**Metabolites identified in colon contents of uninfected control mice in a Chagas disease study**

Colon contents, a mixture of digested food, host secretions and gut microbes, were sampled from uninfected control mice in a study of Chagas disease, the infection caused by Trypanosoma cruzi. Controls were collected at 12 and 89 days to match the early and chronic stages of infection. Extracts were analysed by reverse-phase LC-MS/MS in positive ion mode, and compounds were named by matching fragment spectra to libraries.

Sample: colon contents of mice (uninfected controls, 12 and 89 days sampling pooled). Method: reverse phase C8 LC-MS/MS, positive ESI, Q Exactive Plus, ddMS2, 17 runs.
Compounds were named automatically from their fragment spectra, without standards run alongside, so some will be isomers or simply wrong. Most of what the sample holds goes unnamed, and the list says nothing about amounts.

Arginine; found in 17 of 17 runs
Methionine; found in 17 of 17 runs
Tryptophan; found in 17 of 17 runs
Glutamic acid; found in 16 of 17 runs
Glycerophosphocholine; found in 16 of 17 runs
Tyrosyl-proline; found in 15 of 17 runs
Glycyl-phenylalanine; found in 12 of 17 runs
Valylproline; found in 12 of 17 runs
Lumichrome; found in 11 of 17 runs
Urocanic acid; found in 11 of 17 runs
Val-Tyr; found in 10 of 17 runs
Cholic acid; found in 8 of 17 runs
Spermidine; found in 8 of 17 runs
Citrulline; found in 6 of 17 runs
N1-Acetylspermidine; found in 5 of 17 runs
Thr-Phe; found in 5 of 17 runs
Glutamine; found in 3 of 17 runs
Gly-Tyr; found in 3 of 17 runs
Pantothenic acid; found in 3 of 17 runs
Glu-Tyr; found in 2 of 17 runs

Dipeptides such as tyrosyl-proline, valyl-proline and glycyl-phenylalanine are prominent, in keeping with protein digestion in the gut lumen. Urocanic acid, a histidine breakdown product, and lumichrome, a riboflavin degradation product that gut bacteria can also form, were identified in many samples. Because this material contains microbes and diet, its metabolites come from the host, the microbiota and the food.